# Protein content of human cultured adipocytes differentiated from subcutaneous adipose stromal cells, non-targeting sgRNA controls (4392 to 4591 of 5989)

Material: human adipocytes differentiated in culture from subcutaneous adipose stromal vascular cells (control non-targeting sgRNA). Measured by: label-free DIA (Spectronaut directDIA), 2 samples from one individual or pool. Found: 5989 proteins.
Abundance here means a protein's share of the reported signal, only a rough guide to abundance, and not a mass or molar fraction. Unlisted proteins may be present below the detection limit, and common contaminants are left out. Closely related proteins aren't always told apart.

Na(+)/H(+) exchange regulatory cofactor NHE-RF2 (NHERF2) [Q15599]; 15 ppm
Uncharacterized protein KIAA0408 (KIAA0408) [Q6ZU52]; 15 ppm
Syndetin (VPS50) [Q96JG6]; 15 ppm
Sorbitol dehydrogenase (SORD) [Q00796]; 15 ppm
Zinc finger FYVE domain-containing protein 1 (ZFYVE1) [Q9HBF4]; 15 ppm
Erlin-1 (ERLIN1) [O75477]; 15 ppm
DNA mismatch repair protein Msh3 (MSH3) [P20585]; 15 ppm
2-5A-dependent ribonuclease (RNASEL) [Q05823]; 15 ppm
DAZ-associated protein 1 (DAZAP1) [Q96EP5]; 15 ppm
Isoform of Q8WVJ2, CS domain-containing protein (NUDCD2) [E5RFP0]; 15 ppm
Kinesin-like protein KIF7 (KIF7) [Q2M1P5]; 15 ppm
Pre-mRNA-splicing factor 38B (PRPF38B) [Q5VTL8]; 15 ppm
Integrin alpha-6 (ITGA6) [P23229]; 15 ppm
Olfactomedin-like protein 2A (OLFML2A) [Q68BL7]; 15 ppm
RAF proto-oncogene serine/threonine-protein kinase (RAF1) [P04049]; 15 ppm
Myocardin-related transcription factor B (MRTFB) [Q9ULH7]; 15 ppm
Kelch-like protein 22 (KLHL22) [Q53GT1]; 15 ppm
Testis-specific Y-encoded-like protein 1 (TSPYL1) [Q9H0U9]; 15 ppm
Pumilio homolog 1 (PUM1) [Q14671]; 15 ppm
RNA polymerase-associated protein RTF1 homolog (RTF1) [Q92541]; 15 ppm
Phosphatidylinositol 4-kinase type 2-beta (PI4K2B) [Q8TCG2]; 15 ppm
Myeloid leukemia factor 2 (MLF2) [Q15773]; 15 ppm
Retinoblastoma-binding protein 5 (RBBP5) [Q15291]; 15 ppm
Zinc finger SWIM domain-containing protein 8 (ZSWIM8) [A7E2V4]; 15 ppm
Exostosin-like 2 (EXTL2) [Q9UBQ6]; 15 ppm
GPN-loop GTPase 1 (GPN1) [Q9HCN4]; 15 ppm
GRIP and coiled-coil domain-containing protein 2 (GCC2) [Q8IWJ2]; 15 ppm
Intraflagellar transport protein 81 homolog (IFT81) [Q8WYA0]; 15 ppm
PTB-containing, cubilin and LRP1-interacting protein (PID1) [Q7Z2X4]; 15 ppm
Golgi-associated kinase 1B (GASK1B) [Q6UWH4]; 15 ppm
Kinesin-like protein KIF1C (KIF1C) [O43896]; 15 ppm
Nuclear receptor coactivator 4 (NCOA4) [Q13772]; 15 ppm
Peroxisomal membrane protein 11B (PEX11B) [O96011]; 15 ppm
DNA replication licensing factor MCM2 (MCM2) [P49736]; 15 ppm
TATA element modulatory factor (TMF1) [P82094]; 15 ppm
Isoform of P48454, Serine/threonine-protein phosphatase (PPP3CC) [G3V111]; 15 ppm
Small ribosomal subunit protein bS6m (MRPS6) [P82932]; 15 ppm
Guanine nucleotide-binding protein-like 3 (GNL3) [Q9BVP2]; 15 ppm
Ras-related protein Rab-22A (RAB22A) [Q9UL26]; 15 ppm
Protein FAM3A (FAM3A) [P98173]; 15 ppm
Pre-mRNA-processing factor 40 homolog A (PRPF40A) [O75400]; 15 ppm
Immunoglobulin superfamily member 8 (IGSF8) [Q969P0]; 15 ppm
Protein N-terminal asparagine amidohydrolase (NTAN1) [Q96AB6]; 15 ppm
Guanine nucleotide-binding protein subunit beta-4 (GNB4) [Q9HAV0]; 15 ppm
CDK5 and ABL1 enzyme substrate 1 (CABLES1) [Q8TDN4]; 15 ppm
Serine/threonine-protein kinase N1 (PKN1) [Q16512]; 15 ppm
ADAMTS-like protein 1 (ADAMTSL1) [Q8N6G6]; 15 ppm
Sphingosine-1-phosphate lyase 1 (SGPL1) [O95470]; 15 ppm
DNA mismatch repair protein Msh2 (MSH2) [P43246]; 15 ppm
Methylsterol monooxygenase 1 (MSMO1) [Q15800]; 15 ppm
WD repeat-containing protein 91 (WDR91) [A4D1P6]; 15 ppm
Endoplasmic reticulum metallopeptidase 1 (ERMP1) [Q7Z2K6]; 15 ppm
Chromodomain Y-like protein (CDYL) [Q9Y232]; 15 ppm
Craniofacial development protein 1 (CFDP1) [Q9UEE9]; 15 ppm
DnaJ homolog subfamily A member 1 (DNAJA1) [P31689]; 15 ppm
Melanotransferrin (MELTF) [P08582]; 15 ppm
Cleavage and polyadenylation specificity factor subunit 2 (CPSF2) [Q9P2I0]; 15 ppm
Apoptotic chromatin condensation inducer in the nucleus (ACIN1) [Q9UKV3]; 15 ppm
Tyrosine-protein kinase Fes/Fps (FES) [P07332]; 15 ppm
RNA polymerase II-associated protein 3 (RPAP3) [Q9H6T3]; 15 ppm
NF-kappa-B inhibitor-interacting Ras-like protein 2 (NKIRAS2) [Q9NYR9]; 15 ppm
Bridge-like lipid transfer protein family member 2 (BLTP2) [Q14667]; 15 ppm
Protein Wiz (WIZ) [O95785]; 15 ppm
H/ACA ribonucleoprotein complex subunit 3 (NOP10) [Q9NPE3]; 15 ppm
Ubiquinone biosynthesis O-methyltransferase, mitochondrial (COQ3) [Q9NZJ6]; 15 ppm
Cilia- and flagella-associated protein 20 (CFAP20) [Q9Y6A4]; 15 ppm
Transforming growth factor beta-1-induced transcript 1 protein (TGFB1I1) [O43294]; 15 ppm
Transcription factor ETV6 (ETV6) [P41212]; 15 ppm
Transmembrane protein 177 (TMEM177) [Q53S58]; 15 ppm
Heat shock 70 kDa protein 13 (HSPA13) [P48723]; 15 ppm
DNA-directed RNA polymerase III subunit RPC3 (POLR3C) [Q9BUI4]; 15 ppm
Ribosome quality control complex subunit NEMF (NEMF) [O60524]; 15 ppm
Toll-like receptor 3 (TLR3) [O15455]; 15 ppm
Ankyrin repeat domain-containing protein 50 (ANKRD50) [Q9ULJ7]; 15 ppm
UDP-N-acetylglucosamine transferase subunit ALG13 (ALG13) [Q9NP73]; 15 ppm
Heat shock 70 kDa protein 4 (HSPA4) [P34932]; 15 ppm
Ankyrin repeat and LEM domain-containing protein 2 (ANKLE2) [Q86XL3]; 15 ppm
Urokinase plasminogen activator surface receptor (PLAUR) [Q03405]; 15 ppm
DNA (cytosine-5)-methyltransferase 1 (DNMT1) [P26358]; 15 ppm
Protein phosphatase Slingshot homolog 1 (SSH1) [Q8WYL5]; 15 ppm
E3 ubiquitin-protein ligase RNF126 (RNF126) [Q9BV68]; 15 ppm
Small subunit processome component 20 homolog (UTP20) [O75691]; 15 ppm
Intraflagellar transport protein 43 homolog (IFT43) [Q96FT9]; 15 ppm
Protein CUSTOS (CUSTOS) [Q96C57]; 15 ppm
DNA repair protein RAD50 (RAD50) [Q92878]; 15 ppm
Beta-1,3-galactosyltransferase 6 (B3GALT6) [Q96L58]; 15 ppm
Fibroblast growth factor 2 (FGF2) [P09038]; 15 ppm
Glutamyl-tRNA(Gln) amidotransferase subunit A, mitochondrial (QRSL1) [Q9H0R6]; 15 ppm
Serine/threonine-protein kinase 3 (STK3) [Q13188]; 15 ppm
14-3-3 protein eta (YWHAH) [Q04917]; 15 ppm
Copper homeostasis protein cutC homolog (CUTC) [Q9NTM9]; 14 ppm
Cyclin-H (CCNH) [P51946]; 14 ppm
Interferon-related developmental regulator 2 (IFRD2) [Q12894]; 14 ppm
RNA 3'-terminal phosphate cyclase-like protein (RCL1) [Q9Y2P8]; 14 ppm
Formin-like protein 2 (FMNL2) [Q96PY5]; 14 ppm
Synaptojanin-2-binding protein (SYNJ2BP) [P57105]; 14 ppm
COMM domain-containing protein 4 (COMMD4) [Q9H0A8]; 14 ppm
Ras-related protein Rab-12 (RAB12) [Q6IQ22]; 14 ppm
RNA polymerase-associated protein CTR9 homolog (CTR9) [Q6PD62]; 14 ppm
Tetratricopeptide repeat protein 19, mitochondrial (TTC19) [Q6DKK2]; 14 ppm
Isoform of O00148, Helicase ATP-binding domain-containing protein (DDX39A) [A0A0D9SEM9]; 14 ppm
TRPM8 channel-associated factor 1 (TCAF1) [Q9Y4C2]; 14 ppm
Anaphase-promoting complex subunit CDC26 (CDC26) [Q8NHZ8]; 14 ppm
Extracellular sulfatase Sulf-2 (SULF2) [Q8IWU5]; 14 ppm
E3 ubiquitin-protein ligase PPP1R11 (PPP1R11) [O60927]; 14 ppm
Coiled-coil domain-containing protein 6 (CCDC6) [Q16204]; 14 ppm
Citramalyl-CoA lyase, mitochondrial (CLYBL) [Q8N0X4]; 14 ppm
RING-type E3 ubiquitin-protein ligase PPIL2 (PPIL2) [Q13356]; 14 ppm
Zinc finger CCCH domain-containing protein 14 (ZC3H14) [Q6PJT7]; 14 ppm
Integrator complex subunit 10 (INTS10) [Q9NVR2]; 14 ppm
Cysteine-rich protein 1 (CRIP1) [P50238]; 14 ppm
Golgi apparatus protein 1 (GLG1) [Q92896]; 14 ppm
BRCA1-associated protein (BRAP) [Q7Z569]; 14 ppm
5-taurinomethyluridine-[tRNA] synthase subunit MTO1, mitochondrial (MTO1) [Q9Y2Z2]; 14 ppm
Eukaryotic peptide chain release factor GTP-binding subunit ERF3B (GSPT2) [Q8IYD1]; 14 ppm
TATA-binding protein-associated factor 172 (BTAF1) [O14981]; 14 ppm
Coiled-coil domain-containing protein 91 (CCDC91) [Q7Z6B0]; 14 ppm
Mitochondrial import inner membrane translocase subunit Tim23 (TIMM23) [O14925]; 14 ppm
Testis-specific Y-encoded-like protein 5 (TSPYL5) [Q86VY4]; 14 ppm
Zinc-regulated GTPase metalloprotein activator 1B (ZNG1B/ZNG1A) [Q8IUF1]; 14 ppm
U3 small nucleolar RNA-associated protein 18 homolog (UTP18) [Q9Y5J1]; 14 ppm
Glycolipid transfer protein (GLTP) [Q9NZD2]; 14 ppm
Intraflagellar transport protein 122 homolog (IFT122) [Q9HBG6]; 14 ppm
Transcription factor HIVEP2 (HIVEP2) [P31629]; 14 ppm
E3 ubiquitin-protein ligase UHRF2 (UHRF2) [Q96PU4]; 14 ppm
Germinal-center associated nuclear protein (MCM3AP) [O60318]; 14 ppm
Calponin-2 (CNN2) [Q99439]; 14 ppm
Ran guanine nucleotide release factor (RANGRF) [Q9HD47]; 14 ppm
Guanylate-binding protein 1 (GBP1) [P32455]; 14 ppm
TBC1 domain family member 8B (TBC1D8B) [Q0IIM8]; 14 ppm
Histone acetyltransferase KAT8 (KAT8) [Q9H7Z6]; 14 ppm
Hamartin (TSC1) [Q92574]; 14 ppm
Protein TASOR (TASOR) [Q9UK61]; 14 ppm
Cytochrome c oxidase assembly factor 1 homolog (COA1) [Q9GZY4]; 14 ppm
Titin (TTN) [Q8WZ42]; 14 ppm
Protein LSM14 homolog B (LSM14B) [Q9BX40]; 14 ppm
Protein MANBAL (MANBAL) [Q9NQG1]; 14 ppm
MLX-interacting protein (MLXIP) [Q9HAP2]; 14 ppm
Conserved oligomeric Golgi complex subunit 7 (COG7) [P83436]; 14 ppm
tRNA (adenine(58)-N(1))-methyltransferase non-catalytic subunit TRM6 (TRMT6) [Q9UJA5]; 14 ppm
Keratin, type I cytoskeletal 19 (KRT19) [P08727]; 14 ppm
Transformer-2 protein homolog beta (TRA2B) [P62995]; 14 ppm
DmX-like protein 1 (DMXL1) [Q9Y485]; 14 ppm
Tectonin beta-propeller repeat-containing protein 2 (TECPR2) [O15040]; 14 ppm
Glycerophosphocholine phosphodiesterase GPCPD1 (GPCPD1) [Q9NPB8]; 14 ppm
YTH domain-containing protein 1 (YTHDC1) [Q96MU7]; 14 ppm
HEAT repeat-containing protein 5B (HEATR5B) [Q9P2D3]; 14 ppm
tRNA (guanine-N(7)-)-methyltransferase (METTL1) [Q9UBP6]; 14 ppm
Serine/threonine-protein kinase 25 (STK25) [O00506]; 14 ppm
Adenosylhomocysteinase 3 (AHCYL2) [Q96HN2]; 14 ppm
Chordin-like protein 1 (CHRDL1) [Q9BU40]; 14 ppm
Late secretory pathway protein AVL9 homolog (AVL9) [Q8NBF6]; 14 ppm
Man(5)GlcNAc(2)-PP-dolichol translocation protein RFT1 (RFT1) [Q96AA3]; 14 ppm
Nuclear factor 1 A-type (NFIA) [Q12857]; 14 ppm
Complement decay-accelerating factor (CD55) [P08174]; 14 ppm
Protein-glutamine gamma-glutamyltransferase 2 (TGM2) [P21980]; 14 ppm
Enoyl-CoA hydratase domain-containing protein 2, mitochondrial (ECHDC2) [Q86YB7]; 14 ppm
Transcription termination factor 2 (TTF2) [Q9UNY4]; 14 ppm
Phosphatidylinositol 3-kinase regulatory subunit alpha (PIK3R1) [P27986]; 14 ppm
Dedicator of cytokinesis protein 5 (DOCK5) [Q9H7D0]; 14 ppm
Protein FAM210B, mitochondrial (FAM210B) [Q96KR6]; 14 ppm
Activin receptor type-1-like (ACVRL1) [P37023]; 14 ppm
Acidic leucine-rich nuclear phosphoprotein 32 family member E (ANP32E) [Q9BTT0]; 14 ppm
Rho GTPase-activating protein 10 (ARHGAP10) [A1A4S6]; 14 ppm
ARF GTPase-activating protein GIT1 (GIT1) [Q9Y2X7]; 14 ppm
Transcription factor COE3 (EBF3) [Q9H4W6]; 14 ppm
Protein O-glucosyltransferase 2 (POGLUT2) [Q6UW63]; 14 ppm
Liprin-beta-2 (PPFIBP2) [Q8ND30]; 14 ppm
Probable RNA-binding protein 19 (RBM19) [Q9Y4C8]; 14 ppm
Autophagy protein 5 (ATG5) [Q9H1Y0]; 14 ppm
Protein arginine N-methyltransferase 3 (PRMT3) [O60678]; 14 ppm
Endoribonuclease YbeY (YBEY) [P58557]; 14 ppm
Arginine-hydroxylase NDUFAF5, mitochondrial (NDUFAF5) [Q5TEU4]; 14 ppm
SWI/SNF-related matrix-associated actin-dependent regulator of chromatin subfamily B member 1 (SMARCB1) [Q12824]; 14 ppm
Merlin (NF2) [P35240]; 14 ppm
Prolyl 3-hydroxylase OGFOD1 (OGFOD1) [Q8N543]; 14 ppm
1-acyl-sn-glycerol-3-phosphate acyltransferase delta (AGPAT4) [Q9NRZ5]; 14 ppm
Mitochondrial tRNA-specific 2-thiouridylase 1 (TRMU) [O75648]; 14 ppm
Epsin-1 (EPN1) [Q9Y6I3]; 14 ppm
Armadillo repeat-containing X-linked protein 2 (ARMCX2) [Q7L311]; 14 ppm
General transcription factor 3C polypeptide 3 (GTF3C3) [Q9Y5Q9]; 14 ppm
Tether containing UBX domain for GLUT4 (ASPSCR1) [Q9BZE9]; 13 ppm
Ran-binding protein 6 (RANBP6) [O60518]; 13 ppm
3-keto-steroid reductase/17-beta-hydroxysteroid dehydrogenase 7 (HSD17B7) [P56937]; 13 ppm
NmrA-like family domain-containing protein 1 (NMRAL1) [Q9HBL8]; 13 ppm
Serine/threonine-protein kinase Nek1 (NEK1) [Q96PY6]; 13 ppm
SUN domain-containing protein 1 (SUN1) [O94901]; 13 ppm
RNA polymerase II subunit A C-terminal domain phosphatase SSU72 (SSU72) [Q9NP77]; 13 ppm
Inactive N-acetylated-alpha-linked acidic dipeptidase-like protein 2 (NAALADL2) [Q58DX5]; 13 ppm
DEP domain-containing mTOR-interacting protein (DEPTOR) [Q8TB45]; 13 ppm
Presenilin-1 (PSEN1) [P49768]; 13 ppm
SH2B adapter protein 1 (SH2B1) [Q9NRF2]; 13 ppm
Protein GPR108 (GPR108) [Q9NPR9]; 13 ppm
Sulfhydryl oxidase 2 (QSOX2) [Q6ZRP7]; 13 ppm
Lariat debranching enzyme (DBR1) [Q9UK59]; 13 ppm
Armadillo repeat-containing protein 8 (ARMC8) [Q8IUR7]; 13 ppm
Mitochondrial enolase superfamily member 1 (ENOSF1) [Q7L5Y1]; 13 ppm
Inactive rhomboid protein 1 (RHBDF1) [Q96CC6]; 13 ppm
Breakpoint cluster region protein (BCR) [P11274]; 13 ppm
TBC1 domain family member 8 (TBC1D8) [O95759]; 13 ppm